Amuc_1638, Type II and III secretion system protein in Akkermansia muciniphila

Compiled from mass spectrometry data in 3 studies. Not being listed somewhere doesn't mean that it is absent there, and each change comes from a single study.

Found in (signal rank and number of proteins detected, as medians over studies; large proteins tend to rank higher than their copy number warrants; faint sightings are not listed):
cultured cells [rank 440 of 1100 (2 studies, 380 to 510)]
feces (Mus musculus with Bacteroides caecimuris with Akkermansia muciniphila) [rank 2000 of 3900 (1 study)]

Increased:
added Akkermansia muciniphila vs Bacteroides caecimuris alone, in control mice — feces of gnotobiotic mice colonized with Bacteroides caecimuris — quantified only in wild type, +Akkermansia (n=6)
added Akkermansia muciniphila vs Bacteroides caecimuris alone, in Hsp60-deleted mice — feces of gnotobiotic mice colonized with Bacteroides caecimuris — quantified only in Hsp60 deletion, +Akkermansia (n=6)